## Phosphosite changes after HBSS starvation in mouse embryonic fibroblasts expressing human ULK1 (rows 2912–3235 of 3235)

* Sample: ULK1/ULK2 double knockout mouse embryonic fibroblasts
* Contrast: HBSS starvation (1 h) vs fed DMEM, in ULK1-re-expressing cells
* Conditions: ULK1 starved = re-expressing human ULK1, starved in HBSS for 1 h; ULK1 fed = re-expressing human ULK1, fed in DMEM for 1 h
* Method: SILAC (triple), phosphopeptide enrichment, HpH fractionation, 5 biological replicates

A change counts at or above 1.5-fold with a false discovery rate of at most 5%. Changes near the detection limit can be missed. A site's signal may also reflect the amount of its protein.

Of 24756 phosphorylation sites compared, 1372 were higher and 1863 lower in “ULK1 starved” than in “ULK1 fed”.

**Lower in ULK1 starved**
gene	site	accession	factor	same direction in	q
Scrib	S1126	Q80U72	1.6-fold	5/5	0.04
Sox13	S378	Q04891	1.6-fold	5/5	0.01
Stk10	S20	O55098	1.6-fold	5/5	0.02
Wipf2	S267	Q6PEV3	1.6-fold	5/5	0.02
Zmynd8	S553	A2A484	1.6-fold	5/5	0.02
Limch1	S719	Q3UH68	1.6-fold	5/5	0.03
Reps1	S708	O54916	1.6-fold	5/5	0.02
Ano8	S637	Q6PB70	1.6-fold	5/5	0.03
Lrrfip1	S614	Q3UZ39	1.6-fold	5/5	0.01
Mdc1	S929	Q5PSV9	1.6-fold	4/5	0.05
Arid4b	S668	A2CG63	1.6-fold	5/5	0.02
Sptbn1	S257	Q62261	1.6-fold	5/5	0.02
Wbp11	T328	Q923D5	1.6-fold	5/5	0.04
Zzef1	T1519	Q5SSH7	1.6-fold	4/4	0.03
Hivep3	S1480	A2A884	1.6-fold	5/5	0.04
Haus6	S550	Q6NV99	1.6-fold	5/5	0.01
Srrm2	S1495	Q8BTI8	1.6-fold	5/5	0.03
Rrs1	S56	Q9CYH6	1.6-fold	5/5	0.02
Znf367	S300	Q0VDT2	1.6-fold	5/5	0.01
Epb41l2	S116	O70318	1.6-fold	5/5	0.05
Wiz	S1139	O88286	1.6-fold	5/5	0.03
Aspscr1	S279	Q8VBT9	1.6-fold	5/5	0.03
Pprc1	S541	Q6NZN1	1.6-fold	4/4	0.03
Mpzl1	S210	Q3TEW6	1.6-fold	5/5	0.02
Rsbn1	S80	Q80T69	1.6-fold	5/5	0.02
Sox5	S21	P35710	1.6-fold	5/5	0.03
Phactr4	S557	Q501J7	1.6-fold	5/5	0.02
Smchd1	S1922	Q6P5D8	1.6-fold	4/4	0.04
M6pr	S268	P24668	1.6-fold	5/5	0.02
Chd9	S230	Q8BYH8	1.6-fold	5/5	0.03
Sipa1l3	S384	G3X9J0	1.6-fold	5/5	0.03
Rbbp6	T1205	P97868	1.6-fold	5/5	0.03
Ssh1	S607	Q76I79	1.6-fold	5/5	0.02
Rbm3	S133	O89086	1.6-fold	4/4	0.04
Add3	T12	Q9QYB5	1.6-fold	5/5	0.02
Bcl9l	T954	Q67FY2	1.6-fold	5/5	0.01
Pms2	S477	P54279	1.6-fold	5/5	0.02
Dtnb	T468	O70585	1.6-fold	5/5	0.03
Znf367	S113	Q0VDT2	1.6-fold	5/5	0.02
Dbnl	S291	Q62418	1.6-fold	5/5	0.03
Gse1	T433	Q3U3C9	1.6-fold	5/5	0.02
Sf3b1	T354	Q99NB9	1.6-fold	5/5	0.02
Brwd1	S1590	Q921C3	1.6-fold	4/4	0.04
Kdm1a	T105	Q6ZQ88	1.6-fold	5/5	0.03
Trappc12	S338	Q8K2L8	1.6-fold	5/5	0.02
Afdn	S1719	Q9QZQ1	1.6-fold	4/4	0.04
Atad2b	S16	E9Q166	1.6-fold	5/5	0.02
Tcf4	S92	Q60722	1.6-fold	5/5	0.02
Scaf1	S876	Q5U4C3	1.6-fold	5/5	0.03
Champ1	S316	Q8K327	1.6-fold	5/5	0.03
Ddx24	S288	Q9ESV0	1.6-fold	5/5	0.02
Szt2	T2433	A2A9C3	1.6-fold	4/4	0.03
Xrcc6	S518	P23475	1.6-fold	5/5	0.03
Rgs12	S171	Q8CGE9	1.6-fold	5/5	0.03
Ankhd1	S1669	E9PUR0	1.6-fold	5/5	0.02
Eml3	S199	Q8VC03	1.6-fold	5/5	0.02
Trio	S2420	Q0KL02	1.6-fold	5/5	0.03
Ssrp1	S659	Q08943	1.6-fold	5/5	0.04
Leo1	S162	Q5XJE5	1.6-fold	4/4	0.04
Myo18a	S145	Q9JMH9	1.6-fold	5/5	0.03
Foxk2	S364	Q3UCQ1	1.6-fold	5/5	0.01
Phldb2	S410	Q8K1N2	1.6-fold	4/4	0.05
Dock7	S2119	Q8R1A4	1.6-fold	4/4	0.04
Zeb2	S1122	Q9R0G7	1.6-fold	5/5	0.03
Baz1b	S709	Q9Z277	1.6-fold	4/4	0.03
Nfib	S265	P97863	1.6-fold	5/5	0.02
Dlg5	S1115	E9Q9R9	1.6-fold	5/5	0.02
Klf3	S91	Q60980	1.6-fold	5/5	0.02
Lbr	S71	Q3U9G9	1.6-fold	5/5	0.01
Brd7	S289	O88665	1.6-fold	5/5	0.03
Mrtfa	S41	Q8K4J6	1.6-fold	5/5	0.04
Arid1b	S1625	E9Q4N7	1.6-fold	4/4	0.04
Dock7	S1382	Q8R1A4	1.6-fold	5/5	0.04
Sh3pxd2b	S291	A2AAY5	1.6-fold	5/5	0.03
Vps26b	S302	Q8C0E2	1.6-fold	5/5	0.04
Baz1b	S706	Q9Z277	1.6-fold	4/4	0.03
Ptdss2	S12	Q9Z1X2	1.6-fold	5/5	0.02
Lims1	S319	Q99JW4	1.6-fold	5/5	0.03
Tut7	T1431	Q5BLK4	1.6-fold	5/5	0.03
Hp1bp3	T85	Q3TEA8	1.6-fold	5/5	0.04
Uvrag	S497	Q8K245	1.6-fold	5/5	0.02
Nr2c2	S68	P49117	1.6-fold	5/5	0.03
Yeats2	S625	Q3TUF7	1.6-fold	5/5	0.02
Slc4a7	S1033	Q8BTY2	1.6-fold	5/5	0.02
Sipa1l2	S1488	Q80TE4	1.6-fold	5/5	0.02
Itgb1	S785	P09055	1.6-fold	5/5	0.02
Pag1	S247	Q3U1F9	1.6-fold	5/5	0.02
Tmem230	S24	Q8CIB6	1.6-fold	5/5	0.04
Nol10	S475	Q5RJG1	1.6-fold	5/5	0.03
Arid5a	S433	Q3U108	1.6-fold	5/5	0.02
Pard3	S1172	Q99NH2	1.6-fold	3/3	0.05
Cspp1	S915	B2RX88	1.6-fold	5/5	0.02
Plcb3	S537	P51432	1.6-fold	5/5	0.03
Crybg1	S1007	A0A0G2JG52	1.6-fold	5/5	0.04
Yeats2	T406	Q3TUF7	1.6-fold	5/5	0.02
Rasal2	S133	E9PW37	1.6-fold	5/5	0.03
Nucb2	S89	P81117	1.6-fold	5/5	0.01
Ncor2	S1266	Q9WU42	1.6-fold	4/4	0.04
Jmjd1c	S1817	Q69ZK6	1.6-fold	5/5	0.05
Rrp15	S242	Q9CYX7	1.6-fold	4/4	0.03
Hipk1	S1200	O88904	1.6-fold	4/4	0.03
Akap12	S498	Q9WTQ5	1.6-fold	5/5	0.03
Fzr1	T121	Q9R1K5	1.6-fold	4/5	0.05
Ifitm3	Y20	Q9CQW9	1.6-fold	5/5	0.02
Ncoa6	S1094	Q9JL19	1.6-fold	4/4	0.03
Add3	S677	Q9QYB5	1.6-fold	5/5	0.03
Tcf12	S564	Q61286	1.6-fold	5/5	0.04
Cfap97	S8	Q6ZPR1	1.6-fold	5/5	0.02
Ttc7b	S630	E9Q6P5	1.6-fold	5/5	0.03
Map4k4	S646	P97820	1.6-fold	5/5	0.02
Bcl3	S39	Q9Z2F6	1.6-fold	5/5	0.02
Iws1	S209	Q8C1D8	1.6-fold	5/5	0.02
Bcl7c	S114	O08664	1.6-fold	5/5	0.05
Aebp2	S383	Q9Z248	1.6-fold	5/5	0.02
Ep300	S1725	B2RWS6	1.6-fold	5/5	0.03
Akap1	S138	O08715	1.6-fold	5/5	0.02
Tnrc18	S1527	Q80WC3	1.6-fold	5/5	0.03
Ehmt2	S287	Q9Z148	1.6-fold	5/5	0.05
Pcyt1a	S233	P49586	1.6-fold	5/5	0.03
Ankrd28	S1011	Q505D1	1.6-fold	4/5	0.05
Phf3	S660	B2RQG2	1.6-fold	5/5	0.05
Pik3r4	S905	Q8VD65	1.6-fold	5/5	0.02
Myo9a	S1950	Q8C170	1.6-fold	5/5	0.02
Taf1	S1823	Q80UV9	1.6-fold	5/5	0.03
Gabarapl2	S10	P60521	1.6-fold	4/4	0.03
Irs1	S526	P35569	1.6-fold	5/5	0.03
Gm21887	S166	J3QQ04	1.6-fold	5/5	0.04
Dennd4a	S1080	E9Q8V6	1.6-fold	5/5	0.02
Mdc1	T1298	Q5PSV9	1.6-fold	5/5	0.02
Crybg1	T885	A0A0G2JG52	1.6-fold	5/5	0.03
Tspyl1	T27	O88852	1.6-fold	5/5	0.02
Cmtr1	S27	Q9DBC3	1.6-fold	4/5	0.04
Tfap4	S124	Q9JIZ5	1.6-fold	5/5	0.03
Klf3	S110	Q60980	1.6-fold	5/5	0.03
Cic	S2284	Q924A2	1.6-fold	4/4	0.04
Eed	S34	Q921E6	1.6-fold	5/5	0.04
Hnrnpa3	S112	Q8BG05	1.6-fold	5/5	0.04
Pi4k2a	S51	Q2TBE6	1.6-fold	5/5	0.03
Smtn	T440	Q921U8	1.6-fold	5/5	0.04
Farp1	T527	F8VPU2	1.6-fold	5/5	0.04
Zfyve16	S906	Q80U44	1.6-fold	5/5	0.02
Jmy	S701	Q9QXM1	1.6-fold	5/5	0.03
Champ1	S603	Q8K327	1.6-fold	5/5	0.02
Matr3	S188	Q8K310	1.6-fold	5/5	0.02
Pten	S385	O08586	1.6-fold	5/5	0.05
Kat7	S52	Q5SVQ0	1.6-fold	4/4	0.04
Mtdh	T96	Q80WJ7	1.6-fold	5/5	0.02
Ets1	S251	P27577	1.6-fold	5/5	0.04
Klf16	S113	P58334	1.6-fold	5/5	0.05
Pip5k1a	S443	P70182	1.6-fold	5/5	0.02
Slc38a4	S49	Q8R1S9	1.6-fold	5/5	0.02
Irx2	S253	P81066	1.6-fold	4/4	0.04
Kmt2d	S2597	Q6PDK2	1.6-fold	5/5	0.03
Gm28047	T101	Q3US59	1.6-fold	5/5	0.02
Ifngr1	S402	P15261	1.6-fold	5/5	0.03
Map3k2	S302	Q61083	1.6-fold	4/4	0.03
Cdca7l	S185	Q922M5	1.6-fold	5/5	0.03
Spin1	S199	Q61142	1.6-fold	5/5	0.03
Shb	S208	Q6PD21	1.6-fold	5/5	0.04
Zc3h13	S921	E9Q784	1.6-fold	4/4	0.03
Ccar2	S298	Q8VDP4	1.6-fold	5/5	0.03
Ythdf2	S39	Q91YT7	1.6-fold	5/5	0.03
Rubcn	S390	Q80U62	1.6-fold	5/5	0.02
Pds5b	S1176	Q4VA53	1.6-fold	5/5	0.03
Med1	S1465	Q925J9	1.6-fold	5/5	0.02
Kmt2d	S2208	Q6PDK2	1.6-fold	5/5	0.02
Eif4b	S131	Q8BGD9	1.6-fold	5/5	0.04
Tanc2	S169	A2A690	1.6-fold	5/5	0.02
Phf2	S848	Q9WTU0	1.6-fold	5/5	0.03
Sbno2	S1256	Q7TNB8	1.6-fold	4/4	0.04
Vgll4	S197	Q80V24	1.6-fold	5/5	0.02
Mybl2	S283	P48972	1.6-fold	5/5	0.03
Spin1	S124	Q61142	1.6-fold	5/5	0.02
Sipa1l2	S163	Q80TE4	1.6-fold	5/5	0.02
Rubcn	S412	Q80U62	1.6-fold	5/5	0.02
Akt1s1	S213	Q9D1F4	1.6-fold	5/5	0.02
Nfib	S312	P97863	1.6-fold	5/5	0.02
Sipa1l2	S380	Q80TE4	1.6-fold	5/5	0.02
Snrk	S362	Q8VDU5	1.6-fold	4/4	0.03
Irf9	S139	Q61179	1.6-fold	5/5	0.04
Slc39a6	S502	Q8C145	1.6-fold	5/5	0.04
Atrx	S691	Q61687	1.6-fold	4/4	0.03
Sipa1l2	S195	Q80TE4	1.6-fold	5/5	0.05
Dpy19l1	S46	A6X919	1.6-fold	5/5	0.02
Crebbp	S2064	P45481	1.6-fold	5/5	0.03
Tnrc18	S540	Q80WC3	1.6-fold	5/5	0.03
Trrap	S749	Q80YV3	1.6-fold	4/5	0.05
Med24	S860	Q99K74	1.6-fold	5/5	0.03
Larp1b	S121	A0A0A6YXJ7	1.6-fold	5/5	0.02
Zfpm1	S651	O35615	1.6-fold	4/4	0.03
Brwd1	S697	Q921C3	1.6-fold	5/5	0.04
Zfpm1	S681	O35615	1.6-fold	4/4	0.03
Irx1	S447	P81068	1.6-fold	5/5	0.03
Phactr4	S148	Q501J7	1.6-fold	5/5	0.03
Tex264	T303	E9Q137	1.6-fold	5/5	0.03
Utrn	S829	E9Q6R7	1.6-fold	5/5	0.05
Dip2b	S256	Q3UH60	1.6-fold	5/5	0.04
Rab32	S132	Q9CZE3	1.6-fold	5/5	0.04
Pcif1	S144	P59114	1.6-fold	5/5	0.02
Mical3	S1695	Q8CJ19	1.6-fold	5/5	0.05
Tcf20	S900	Q9EPQ8	1.6-fold	5/5	0.03
Safb	S623	D3YXK2	1.6-fold	5/5	0.02
Akap11	S1163	E9Q777	1.6-fold	5/5	0.02
Lmna	S533	P48678	1.5-fold	5/5	0.04
Macroh2a2	S129	Q8CCK0	1.5-fold	4/4	0.04
Nom1	S326	Q3UFM5	1.5-fold	4/4	0.03
Zfp275	S159	G3X904	1.5-fold	5/5	0.03
Tnrc18	S2403	Q80WC3	1.5-fold	4/4	0.03
Dock5	S1828	B2RY04	1.5-fold	5/5	0.04
Limch1	S217	Q3UH68	1.5-fold	5/5	0.05
Jun	S246	P05627	1.5-fold	5/5	0.02
Mib1	S416	Q80SY4	1.5-fold	4/4	0.04
Rif1	S2109	Q6PR54	1.5-fold	5/5	0.04
Cep63	S304	Q3UPP8	1.5-fold	5/5	0.04
Nsd1	S2286	O88491	1.5-fold	4/4	0.04
Ash1l	S916	Q99MY8	1.5-fold	5/5	0.03
Fat1	S4512	F2Z4A3	1.5-fold	5/5	0.02
Irs2	S556	P81122	1.5-fold	5/5	0.03
Hirip3	S80	Q8BLH7	1.5-fold	5/5	0.02
Tacc1	S78	Q6Y685	1.5-fold	5/5	0.03
Tfap4	S139	Q9JIZ5	1.5-fold	5/5	0.03
Il6st	S837	Q00560	1.5-fold	5/5	0.04
Nufip2	T221	Q5F2E7	1.5-fold	4/4	0.04
Tenm3	S116	Q9WTS6	1.5-fold	4/4	0.03
Mprip	T295	P97434	1.5-fold	5/5	0.04
Q3UE31	S279	Q3UE31	1.5-fold	4/4	0.04
Zfp36l2	S428	P23949	1.5-fold	5/5	0.05
Ets1	S285	P27577	1.5-fold	5/5	0.05
Aff3	S273	P51827	1.5-fold	5/5	0.03
Zbtb5	S127	Q7TQG0	1.5-fold	5/5	0.03
Ahctf1	S2198	Q8CJF7	1.5-fold	5/5	0.02
Bud13	T134	Q8R149	1.5-fold	5/5	0.02
Ttc28	S2268	Q80XJ3	1.5-fold	5/5	0.03
Mlxip	S9	Q2VPU4	1.5-fold	5/5	0.05
Pank1	S11	Q8K4K6	1.5-fold	4/4	0.03
Kat7	T90	Q5SVQ0	1.5-fold	5/5	0.02
Bltp1	S1305	A2AAE1	1.5-fold	5/5	0.05
Arid1a	S703	A2BH40	1.5-fold	5/5	0.02
Tbx18	S127	Q9EPZ6	1.5-fold	5/5	0.03
Kank1	S325	E9Q238	1.5-fold	5/5	0.02
Lbr	S69	Q3U9G9	1.5-fold	4/4	0.04
Aebp2	S24	Q9Z248	1.5-fold	5/5	0.02
Stk10	S13	O55098	1.5-fold	5/5	0.04
Apc	S2473	Q61315	1.5-fold	5/5	0.03
Atrx	S590	Q61687	1.5-fold	5/5	0.02
Mical3	S1216	Q8CJ19	1.5-fold	5/5	0.02
Nipbl	S350	Q6KCD5	1.5-fold	5/5	0.02
Eif4b	S442	Q8BGD9	1.5-fold	4/4	0.04
Maged1	S166	Q9QYH6	1.5-fold	5/5	0.03
Dennd4a	S1016	E9Q8V6	1.5-fold	5/5	0.04
Cacnb2	S69	Q8CC27	1.5-fold	5/5	0.03
Ubr5	S1543	Q80TP3	1.5-fold	5/5	0.02
Myo9a	S1300	Q8C170	1.5-fold	5/5	0.03
Znf768	S36	Q8R0T2	1.5-fold	4/4	0.03
Emd	S88	O08579	1.5-fold	5/5	0.02
Snx16	S83	Q8C080	1.5-fold	5/5	0.02
Pakap	T830	O54931	1.5-fold	5/5	0.03
Klf4	S251	Q60793	1.5-fold	5/5	0.03
Ahnak	S1169	E9Q616	1.5-fold	5/5	0.02
Mdm1	S539	Q9D067	1.5-fold	5/5	0.02
Spats2	S432	Q8K1N4	1.5-fold	4/4	0.03
Dab2	S323	P98078	1.5-fold	5/5	0.03
Exo1	S806	Q9QZ11	1.5-fold	5/5	0.02
Mprip	S670	P97434	1.5-fold	5/5	0.02
Gli3	S664	Q61602	1.5-fold	5/5	0.02
Irx1	S280	P81068	1.5-fold	5/5	0.02
Limch1	S751	Q3UH68	1.5-fold	5/5	0.02
Fbl	S130	P35550	1.5-fold	5/5	0.02
Ahnak2	T540	E9PYB0	1.5-fold	5/5	0.04
Sun1	S109	Q9D666	1.5-fold	5/5	0.03
Hmgn3	S93	Q9DCB1	1.5-fold	5/5	0.03
Dock5	S1765	B2RY04	1.5-fold	5/5	0.04
Zfr	S1054	O88532	1.5-fold	5/5	0.02
Ahnak	S2948	E9Q616	1.5-fold	5/5	0.02
Aff1	S191	O88573	1.5-fold	5/5	0.03
Hdac1	S409	O09106	1.5-fold	5/5	0.02
Dock4	T1911	P59764	1.5-fold	4/4	0.03
Dimt1	S292	Q9D0D4	1.5-fold	5/5	0.02
Nup188	S1727	Q6ZQH8	1.5-fold	5/5	0.04
Ppp1r18	S412	Q8BQ30	1.5-fold	5/5	0.03
Nherf1	S289	P70441	1.5-fold	4/4	0.04
Tsc2	S1389	Q61037	1.5-fold	5/5	0.02
Chd9	S2078	Q8BYH8	1.5-fold	4/4	0.03
Parp8	S344	Q3UD82	1.5-fold	5/5	0.04
Spen	S758	Q62504	1.5-fold	5/5	0.03
Cep170b	S653	Q80U49	1.5-fold	5/5	0.04
Mef2a	S470	Q60929	1.5-fold	5/5	0.05
Wdfy3	S3317	Q6VNB8	1.5-fold	5/5	0.02
Pphln1	S219	Q8K2H1	1.5-fold	5/5	0.03
Foxk1	S402	P42128	1.5-fold	5/5	0.03
Phldb2	S203	Q8K1N2	1.5-fold	5/5	0.03
Zfp68	S140	Q9Z116	1.5-fold	5/5	0.03
Rbbp5	S497	Q8BX09	1.5-fold	5/5	0.02
Gatad2a	T185	Q8CHY6	1.5-fold	5/5	0.03
Prrc2a	S350	Q7TSC1	1.5-fold	4/4	0.04
Mtdh	S491	Q80WJ7	1.5-fold	5/5	0.02
Prdm2	S1475	A2A7B5	1.5-fold	5/5	0.02
Jmy	S108	Q9QXM1	1.5-fold	5/5	0.03
Maco1	S332	Q7TQE6	1.5-fold	5/5	0.03
Msl2	S447	Q69ZF8	1.5-fold	5/5	0.03
Cald1	S734	E9QA15	1.5-fold	5/5	0.02
Arhgdia	S34	Q99PT1	1.5-fold	5/5	0.03
Zyx	S144	Q62523	1.5-fold	5/5	0.02
Cspp1	S869	B2RX88	1.5-fold	5/5	0.02
Stim1	S519	P70302	1.5-fold	5/5	0.02
Svil	S1181	Q8K4L3	1.5-fold	5/5	0.03
Id3	S31	P41133	1.5-fold	5/5	0.02
Tbc1d15	S662	Q9CXF4	1.5-fold	4/4	0.03
Foxk1	S431	P42128	1.5-fold	5/5	0.02
Gemin5	S757	Q8BX17	1.5-fold	4/4	0.04
Nck2	S94	O55033	1.5-fold	5/5	0.05
Pkn2	S621	Q8BWW9	1.5-fold	5/5	0.05
S1pr2	S330	P52592	1.5-fold	5/5	0.04
Cnksr3	S383	Q8BMA3	1.5-fold	5/5	0.03
Larp1b	S118	A0A0A6YXJ7	1.5-fold	4/4	0.03
Cep128	S129	Q8BI22	1.5-fold	5/5	0.04
Med13l	S2080	Q6JPI3	1.5-fold	5/5	0.02
Ctnnal1	S373	O88327	1.5-fold	5/5	0.02
Fbrsl1	S148	E9Q9T0	1.5-fold	4/4	0.05
Hirip3	S153	Q8BLH7	1.5-fold	5/5	0.02
Map9	S160	Q3TRR0	1.5-fold	5/5	0.03
Mavs	S152	Q8VCF0	1.5-fold	5/5	0.02
Gm7694	S47	J3QNH8	1.5-fold	4/4	0.05
Topors	S568	Q80Z37	1.5-fold	4/4	0.03